**COL9A3 Collagen alpha-3(IX) chain, Homo sapiens**

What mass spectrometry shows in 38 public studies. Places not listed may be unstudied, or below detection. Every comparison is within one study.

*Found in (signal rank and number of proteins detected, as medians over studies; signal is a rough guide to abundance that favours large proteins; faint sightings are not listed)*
• articular cartilage	#110 of 490 (1 study)
• inner annulus fibrosus	#280 of 970 (1 study)
• outer annulus fibrosus	#400 of 1500 (1 study)
• epiretinal membrane	#350 of 1200 (1 study)
• NP/inner annulus fibrosus	#360 of 990 (1 study)
• aqueous humor	#360 of 780 (5 studies, 210 to 510)
• vitreous humor	#360 of 560 (3 studies, 310 to 370)
• tear fluid	#1100 of 2400 (3 studies, 1100 to 2000)
• diffuse intrinsic pontine glioma cells	#1400 of 3800 (1 study)
• articular chondrocytes	#2000 of 7200 (1 study)
• K029A cells	#2600 of 6300 (1 study)
• midbrain organoids	#2900 of 6300 (1 study)
• skeletal muscle	#2800 of 5100 (1 study)
• SK-MEL-239 cells	#3200 of 4700 (1 study)
• induced pluripotent stem cells	#4200 of 6200 (1 study)
• osteosarcoma cells	#4500 of 7100 (1 study)
• MEL202 R625G-DEG cells	#4900 of 7900 (1 study)
• iPSC-derived astrocytes (Homo sapiens with JC polyomavirus)	#5000 of 7600 (1 study)
• WM239A cells	#4900 of 7200 (1 study)
• SK-MEL-2 cells	#5300 of 8000 (1 study)
• A375 cells	#5200 of 7600 (2 studies, 4100 to 6300)

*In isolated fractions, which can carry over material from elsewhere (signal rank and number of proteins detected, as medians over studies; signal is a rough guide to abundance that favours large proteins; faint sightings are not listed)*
• articular cartilage explants, culture medium	#39 of 460 (1 study)
• aqueous humor, depleted of abundant proteins	#110 of 530 (1 study)
• JEG-3 cells, extracellular vesicles	#260 of 1600 (1 study)
• JEG-3 cells, extracellular vesicles (Homo sapiens with Zika virus)	#320 of 1600 (1 study)
• iPSC-derived astrocytes, culture medium	#880 of 3100 (1 study)

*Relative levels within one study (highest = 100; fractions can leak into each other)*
• HCC1569 cells 100, BT-549 cells 14, HCC1937 cells 11, SK-BR-3 cells 10, down to HCC1187 cells 9

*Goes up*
• pitavastatin (24 h) vs DMSO, in BRAF-inhibitor resistant cells, in human K029A melanoma cells: 2.1x (n=3)
• chronic BRAF-inhibitor resistant vs parental, both DMSO-treated, in human K029A melanoma cells: 2.8x (n=3)
• RMC-7977 (24 h) vs DMSO, in human PANC-1 pancreatic cancer cells: 1.6x (n=3)

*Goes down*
• riboflavin-deficient vs 1 µM riboflavin medium, 144 h, in human A375 melanoma cells: 1.9x (n=5)
• inflammatory cytokines (TNF-alpha, IL-6, sIL-6R) vs untreated, in culture medium of human articular cartilage explants: 4.5x (n=3, technical repeats)
• cytokines plus injury vs untreated, in culture medium of human articular cartilage explants: 7.2x (n=3, technical repeats)
• MG132 vs DMSO in complete medium, in human HEK293T cells: 2.1x (n=4)
• diclofenac vs DMSO vehicle, in human HepG2 hepatoma cells: 3.4x (n=3)
• induced hepatocytes vs iPSCs, both control, in induced hepatocytes differentiated from human iPSCs in culture vs human induced pluripotent stem cells: quantified only in iPSC control (n=5)
• pitavastatin plus GGPP vs pitavastatin alone, in BRAF-inhibitor resistant cells, in human K029A melanoma cells: 3.4x (n=3)
• talazoparib (50 nM, 48 h) vs DMSO, in human MEL202 R625G-DEG (SF3B1 revertant, degron knock-in) uveal melanoma cells: 1.3x (n=2)
• 2% DMSO vs N2B27 medium without DMSO, in human naive pluripotent stem cells differentiated in 2D culture toward trophectoderm: 1.6x